**PSMD7 MPN domain-containing protein, Felis catus [M3WTN9]**

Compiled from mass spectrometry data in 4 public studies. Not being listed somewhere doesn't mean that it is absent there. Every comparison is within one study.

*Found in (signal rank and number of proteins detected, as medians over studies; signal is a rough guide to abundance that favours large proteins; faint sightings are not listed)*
oocytes — #940 of 3200 (1 study)
blood serum — #900 of 1600 (1 study)
renal cortex — #1400 of 2600 (1 study)
skeletal muscle — #1300 of 2100 (1 study)
renal medulla — #1500 of 2400 (1 study)